hycB, Formate hydrogenlyase subunit 2 in Escherichia coli

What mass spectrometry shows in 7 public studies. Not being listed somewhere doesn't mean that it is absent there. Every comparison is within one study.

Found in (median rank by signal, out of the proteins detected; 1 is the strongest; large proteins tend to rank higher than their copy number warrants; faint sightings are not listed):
- cultured cells (Escherichia coli with Eggerthella lenta) — #760 of 1300 (1 study)
- biofilm — #1500 of 2600 (1 study)

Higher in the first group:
- Escherichia coli BW25113 cells grown anaerobically in LB with nitrate | tusA deletion vs wild type | quantified only in ΔtusA (n=3)

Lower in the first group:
- Escherichia coli clinical strain MS14384 cells | human serum vs RPMI medium, 2 h | 10x (n=6)
- uropathogenic Escherichia coli CFT073 cells grown in MOPS glucose minimal medium | fur deletion vs wild type, anaerobic growth | 3.7x (n=3)
- uropathogenic Escherichia coli CFT073 cells grown in MOPS glucose minimal medium | aerobic vs anaerobic growth, wild type | 2.6x (n=3)
- Escherichia coli ATCC 25922 grown to early stationary phase in Mueller-Hinton broth | nitroxoline-resistant mutant M10 vs wild type | 4.7x (n=4)
- Escherichia coli BW25113 cells grown anaerobically in LB with nitrate | 2,2'-dipyridyl (iron chelation) vs no chelator, in tusA deletion | quantified only in ΔtusA (n=3)
- Escherichia coli ATCC 25922 cells grown in LB to early stationary phase | corramycin (0.125x MIC) vs DMSO | 4.1x (n=4)